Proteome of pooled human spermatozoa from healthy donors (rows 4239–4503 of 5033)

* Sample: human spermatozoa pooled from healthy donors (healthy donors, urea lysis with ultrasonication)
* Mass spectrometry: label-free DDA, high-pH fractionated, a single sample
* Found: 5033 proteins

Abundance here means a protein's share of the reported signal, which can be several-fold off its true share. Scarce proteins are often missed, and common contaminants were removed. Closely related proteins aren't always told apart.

4239. MYCBPAP [Q8TBZ2] | 3.8 ppm
4240. TXNRD3 [Q86VQ6] | 3.8 ppm
4241. TAX1BP1 [Q86VP1] | 3.8 ppm
4242. PBLD [P30039] | 3.8 ppm
4243. AVEN [Q9NQS1] | 3.8 ppm
4244. BSPRY [Q5W0U4] | 3.8 ppm
4245. IFT43 [Q96FT9] | 3.8 ppm
4246. SEC22A [Q96IW7] | 3.8 ppm
4247. DGAT1 [O75907] | 3.8 ppm
4248. FBLN5 [Q9UBX5] | 3.8 ppm
4249. RUFY2 [Q8WXA3] | 3.8 ppm
4250. GALNT2 [Q10471] | 3.8 ppm
4251. KYAT1 [Q16773] | 3.8 ppm
4252. CCAR2 [Q8N163] | 3.8 ppm
4253. RAB29 [O14966] | 3.8 ppm
4254. CBS [P35520] | 3.8 ppm
4255. HNRNPR [O43390] | 3.8 ppm
4256. IMMP2L [Q96T52] | 3.8 ppm
4257. LAMA3 [Q16787] | 3.8 ppm
4258. FOLR1 [P15328] | 3.7 ppm
4259. OTUD4 [Q01804] | 3.7 ppm
4260. AP3S2 [P59780] | 3.7 ppm
4261. PI4K2A [Q9BTU6] | 3.7 ppm
4262. MAP4K5 [Q9Y4K4] | 3.7 ppm
4263. HAAO [P46952] | 3.7 ppm
4264. CTDSP1 [Q9GZU7] | 3.7 ppm
4265. NECTIN3 [Q9NQS3] | 3.7 ppm
4266. STX18 [Q9P2W9] | 3.7 ppm
4267. AGR3 [Q8TD06] | 3.7 ppm
4268. PIGG [Q5H8A4] | 3.7 ppm
4269. FBXO9 [Q9UK97] | 3.7 ppm
4270. LRATD1 [Q96KN4] | 3.7 ppm
4271. KYAT3 [Q6YP21] | 3.7 ppm
4272. TLR5 [O60602] | 3.7 ppm
4273. TPST2 [O60704] | 3.7 ppm
4274. PICALM [Q13492] | 3.7 ppm
4275. PDK4 [Q16654] | 3.7 ppm
4276. PEDS1 [A5PLL7] | 3.7 ppm
4277. ILF2 [Q12905] | 3.7 ppm
4278. F8A1 [P23610] | 3.6 ppm
4279. STARD5 [Q9NSY2] | 3.6 ppm
4280. CD14 [P08571] | 3.6 ppm
4281. SH2D4A [Q9H788] | 3.6 ppm
4282. LSM14A [Q8ND56] | 3.6 ppm
4283. NAA11 [Q9BSU3] | 3.6 ppm
4284. IL6ST [P40189] | 3.6 ppm
4285. ADGRG1 [Q9Y653] | 3.6 ppm
4286. BAG3 [O95817] | 3.6 ppm
4287. ECHDC3 [Q96DC8] | 3.6 ppm
4288. WWC1 [Q8IX03] | 3.6 ppm
4289. TMUB1 [Q9BVT8] | 3.6 ppm
4290. VPS37C [A5D8V6] | 3.6 ppm
4291. TSNAXIP1 [Q2TAA8] | 3.6 ppm
4292. COX7A2 [P14406] | 3.6 ppm
4293. MTMR10 [Q9NXD2] | 3.6 ppm
4294. SHC1 [P29353] | 3.6 ppm
4295. DDR1 [Q08345] | 3.6 ppm
4296. ABHD6 [Q9BV23] | 3.6 ppm
4297. TATDN1 [Q6P1N9] | 3.6 ppm
4298. URGCP [Q8TCY9] | 3.6 ppm
4299. RHOT1 [Q8IXI2] | 3.5 ppm
4300. UBP1 [Q9NZI7] | 3.5 ppm
4301. HNRNPC/HNRNPCL4/HNRNPCL1/… [P07910] | 3.5 ppm
4302. HARS2 [P49590] | 3.5 ppm
4303. POLR2M [P0CAP2] | 3.5 ppm
4304. MAPKAP1 [Q9BPZ7] | 3.5 ppm
4305. LYRM4 [Q9HD34] | 3.5 ppm
4306. ACBD3 [Q9H3P7] | 3.5 ppm
4307. SLC5A9 [Q2M3M2] | 3.5 ppm
4308. NAP1L5 [Q96NT1] | 3.5 ppm
4309. TDRD7 [Q8NHU6] | 3.5 ppm
4310. PTBP3 [O95758] | 3.5 ppm
4311. ACSM3 [Q53FZ2] | 3.5 ppm
4312. HTRA1 [Q92743] | 3.5 ppm
4313. USP16 [Q9Y5T5] | 3.5 ppm
4314. UBAC2 [Q8NBM4] | 3.5 ppm
4315. RANBP17 [Q9H2T7] | 3.5 ppm
4316. TP53I3 [Q53FA7] | 3.5 ppm
4317. UTRN [P46939] | 3.5 ppm
4318. SERPINB1 [P30740] | 3.5 ppm
4319. COMMD7 [Q86VX2] | 3.5 ppm
4320. CROCC [Q5TZA2] | 3.4 ppm
4321. B3GNT3 [Q9Y2A9] | 3.4 ppm
4322. ATXN2 [Q99700] | 3.4 ppm
4323. INSL6 [Q9Y581] | 3.4 ppm
4324. MGMT [P16455] | 3.4 ppm
4325. MKRN1 [Q9UHC7] | 3.4 ppm
4326. DHX57 [Q6P158] | 3.4 ppm
4327. MIPEP [Q99797] | 3.4 ppm
4328. PDLIM1 [O00151] | 3.4 ppm
4329. NFATC3 [Q12968] | 3.4 ppm
4330. FMR1 [Q06787] | 3.4 ppm
4331. MTARC2/MTARC1 [Q969Z3] | 3.4 ppm
4332. CIBAR1 [A1XBS5] | 3.4 ppm
4333. CT47B1 [P0C2W7] | 3.4 ppm
4334. CXADR [P78310] | 3.4 ppm
4335. ALG10B/ALG10 [Q5I7T1] | 3.4 ppm
4336. CATSPERB [Q9H7T0] | 3.4 ppm
4337. CUL9 [Q8IWT3] | 3.4 ppm
4338. SPATS2L [Q9NUQ6] | 3.4 ppm
4339. MCUR1 [Q96AQ8] | 3.4 ppm
4340. ATG101 [Q9BSB4] | 3.3 ppm
4341. CATSPERD [Q86XM0] | 3.3 ppm
4342. NLRX1 [Q86UT6] | 3.3 ppm
4343. TTC17 [Q96AE7] | 3.3 ppm
4344. RPS6KC1 [Q96S38] | 3.3 ppm
4345. CETN2 [P41208] | 3.3 ppm
4346. TRIM2 [Q9C040] | 3.3 ppm
4347. CCN3 [P48745] | 3.3 ppm
4348. CTBS [Q01459] | 3.3 ppm
4349. SPATA4 [Q8NEY3] | 3.3 ppm
4350. PACS2 [Q86VP3] | 3.3 ppm
4351. CATSPER2 [Q96P56] | 3.3 ppm
4352. AS3MT [Q9HBK9] | 3.2 ppm
4353. ADAD2 [Q8NCV1] | 3.2 ppm
4354. TBC1D2 [Q9BYX2] | 3.2 ppm
4355. SNRNP200 [O75643] | 3.2 ppm
4356. HSCB [Q8IWL3] | 3.2 ppm
4357. MATN3 [O15232] | 3.2 ppm
4358. FPGS [Q05932] | 3.2 ppm
4359. DIP2C [Q9Y2E4] | 3.2 ppm
4360. B3GNT9 [Q6UX72] | 3.2 ppm
4361. ARHGAP8 [P85298] | 3.2 ppm
4362. BBS5 [Q8N3I7] | 3.2 ppm
4363. PLEKHB2 [Q96CS7] | 3.2 ppm
4364. MTCH1 [Q9NZJ7] | 3.2 ppm
4365. FBXO7 [Q9Y3I1] | 3.2 ppm
4366. PIERCE2 [H3BRN8] | 3.2 ppm
4367. BLOC1S5 [Q8TDH9] | 3.2 ppm
4368. ZBTB8OS [Q8IWT0] | 3.2 ppm
4369. DNASE1 [P24855] | 3.2 ppm
4370. VPS45 [Q9NRW7] | 3.2 ppm
4371. MED18 [Q9BUE0] | 3.2 ppm
4372. DTWD2 [Q8NBA8] | 3.2 ppm
4373. SLC25A44 [Q96H78] | 3.2 ppm
4374. SLC44A1 [Q8WWI5] | 3.2 ppm
4375. PDGFC [Q9NRA1] | 3.2 ppm
4376. PNN [Q9H307] | 3.2 ppm
4377. CNNM4 [Q6P4Q7] | 3.1 ppm
4378. GPN3 [Q9UHW5] | 3.1 ppm
4379. MMGT1 [Q8N4V1] | 3.1 ppm
4380. LRRC14 [Q15048] | 3.1 ppm
4381. GCDH [Q92947] | 3.1 ppm
4382. AGFG2 [O95081] | 3.1 ppm
4383. DPH5 [Q9H2P9] | 3.1 ppm
4384. TANC2 [Q9HCD6] | 3.1 ppm
4385. SPMAP1 [A8MV24] | 3.1 ppm
4386. CTBP2 [P56545] | 3.1 ppm
4387. PIGX [Q8TBF5] | 3.1 ppm
4388. CTU1 [Q7Z7A3] | 3.1 ppm
4389. HMGB2 [P26583] | 3.1 ppm
4390. PPP1R13B [Q96KQ4] | 3.1 ppm
4391. SPRYD4 [Q8WW59] | 3.1 ppm
4392. NSUN6 [Q8TEA1] | 3.1 ppm
4393. MTNAP1 [Q9BSJ5] | 3.1 ppm
4394. LMNTD2 [Q8IXW0] | 3.1 ppm
4395. MOSPD3 [O75425] | 3.1 ppm
4396. TNK1 [Q13470] | 3.1 ppm
4397. AGAP1 [Q9UPQ3] | 3.1 ppm
4398. RAB15 [P59190] | 3.1 ppm
4399. GUF1 [Q8N442] | 3.1 ppm
4400. NFKBIA [P25963] | 3.1 ppm
4401. VCPKMT [Q9H867] | 3.1 ppm
4402. PLCG1 [P19174] | 3.1 ppm
4403. CHST11 [Q9NPF2] | 3 ppm
4404. AKAP1 [Q92667] | 3 ppm
4405. PPCDC [Q96CD2] | 3 ppm
4406. TMEM177 [Q53S58] | 3 ppm
4407. SMIM14 [Q96QK8] | 3 ppm
4408. PEX7 [O00628] | 3 ppm
4409. RFK [Q969G6] | 3 ppm
4410. NMNAT3 [Q96T66] | 3 ppm
4411. HSD17B11 [Q8NBQ5] | 3 ppm
4412. H1-7 [Q75WM6] | 3 ppm
4413. MOB3A [Q96BX8] | 3 ppm
4414. WDR47 [O94967] | 3 ppm
4415. DUSP12 [Q9UNI6] | 3 ppm
4416. NAA20 [P61599] | 3 ppm
4417. PYROXD1 [Q8WU10] | 3 ppm
4418. MBLAC2 [Q68D91] | 3 ppm
4419. CST8 [O60676] | 3 ppm
4420. DCP1B [Q8IZD4] | 3 ppm
4421. FAM107B [Q9H098] | 3 ppm
4422. PTPN13 [Q12923] | 3 ppm
4423. DOCK8 [Q8NF50] | 2.9 ppm
4424. IGFBP3 [P17936] | 2.9 ppm
4425. GPN2 [Q9H9Y4] | 2.9 ppm
4426. ADCY5/ADCY6 [O95622] | 2.9 ppm
4427. C2 [P06681] | 2.9 ppm
4428. CAP2 [P40123] | 2.9 ppm
4429. NCK2 [O43639] | 2.9 ppm
4430. SNX7 [Q9UNH6] | 2.9 ppm
4431. OSGEP [Q9NPF4] | 2.9 ppm
4432. SERPINA4 [P29622] | 2.9 ppm
4433. MMADHC [Q9H3L0] | 2.9 ppm
4434. NHERF2 [Q15599] | 2.9 ppm
4435. CFB [P00751] | 2.9 ppm
4436. CBFB [Q13951] | 2.9 ppm
4437. AGO2 [Q9UKV8] | 2.9 ppm
4438. CGNL1 [Q0VF96] | 2.9 ppm
4439. GNAI1 [P63096] | 2.9 ppm
4440. AXDND1 [Q5T1B0] | 2.9 ppm
4441. RTN2 [O75298] | 2.9 ppm
4442. IFIT3 [O14879] | 2.9 ppm
4443. LRRC71 [Q8N4P6] | 2.9 ppm
4444. CATSPER4 [Q7RTX7] | 2.8 ppm
4445. WWP1 [Q9H0M0] | 2.8 ppm
4446. BTBD9 [Q96Q07] | 2.8 ppm
4447. ATP11A [P98196] | 2.8 ppm
4448. STX17 [P56962] | 2.8 ppm
4449. C10orf120 [Q5SQS8] | 2.8 ppm
4450. FHIP1B [Q8N612] | 2.8 ppm
4451. ZNFX1 [Q9P2E3] | 2.8 ppm
4452. CYP4X1 [Q8N118] | 2.8 ppm
4453. XYLB [O75191] | 2.8 ppm
4454. CES5A [Q6NT32] | 2.8 ppm
4455. SMYD2 [Q9NRG4] | 2.8 ppm
4456. PRR30 [Q53SZ7] | 2.8 ppm
4457. LDLRAP1 [Q5SW96] | 2.8 ppm
4458. ABI2 [Q9NYB9] | 2.8 ppm
4459. BAG1 [Q99933] | 2.8 ppm
4460. SEPHS1 [P49903] | 2.8 ppm
4461. AP4B1 [Q9Y6B7] | 2.8 ppm
4462. WDR82 [Q6UXN9] | 2.8 ppm
4463. FLNA [P21333] | 2.8 ppm
4464. PIP5K1B [O14986] | 2.8 ppm
4465. ARL2BP [Q9Y2Y0] | 2.8 ppm
4466. ASTN2 [O75129] | 2.8 ppm
4467. AOC1 [P19801] | 2.8 ppm
4468. FLCN [Q8NFG4] | 2.8 ppm
4469. OGFOD2 [Q6N063] | 2.8 ppm
4470. MYO10 [Q9HD67] | 2.8 ppm
4471. SNTB2 [Q13425] | 2.8 ppm
4472. PRMT9 [Q6P2P2] | 2.8 ppm
4473. GDF15 [Q99988] | 2.7 ppm
4474. TPST1 [O60507] | 2.7 ppm
4475. EGFLAM [Q63HQ2] | 2.7 ppm
4476. FUCA2 [Q9BTY2] | 2.7 ppm
4477. INPP5F [Q9Y2H2] | 2.7 ppm
4478. TMEM67 [Q5HYA8] | 2.7 ppm
4479. NAALAD2 [Q9Y3Q0] | 2.7 ppm
4480. DCTD [P32321] | 2.7 ppm
4481. RNF214 [Q8ND24] | 2.7 ppm
4482. MCAT [Q8IVS2] | 2.7 ppm
4483. TTC7B [Q86TV6] | 2.7 ppm
4484. XYLT2 [Q9H1B5] | 2.7 ppm
4485. BTBD1 [Q9H0C5] | 2.7 ppm
4486. PLEKHM2 [Q8IWE5] | 2.7 ppm
4487. SERPINB8 [P50452] | 2.7 ppm
4488. TECPR2 [O15040] | 2.7 ppm
4489. KCTD3 [Q9Y597] | 2.7 ppm
4490. CLN5 [O75503] | 2.7 ppm
4491. RASAL2 [Q9UJF2] | 2.7 ppm
4492. ITFG2 [Q969R8] | 2.7 ppm
4493. KIAA0319L [Q8IZA0] | 2.7 ppm
4494. AKT1S1 [Q96B36] | 2.7 ppm
4495. SLC34A2 [O95436] | 2.7 ppm
4496. PEX6 [Q13608] | 2.7 ppm
4497. SCO1 [O75880] | 2.7 ppm
4498. SLMAP [Q14BN4] | 2.7 ppm
4499. SARAF [Q96BY9] | 2.7 ppm
4500. CCNDBP1/HDDC3/MYH15 [O95273] | 2.7 ppm
4501. LSM6 [P62312] | 2.7 ppm
4502. ITGB5 [P18084] | 2.7 ppm
4503. LRRCC1 [Q9C099] | 2.7 ppm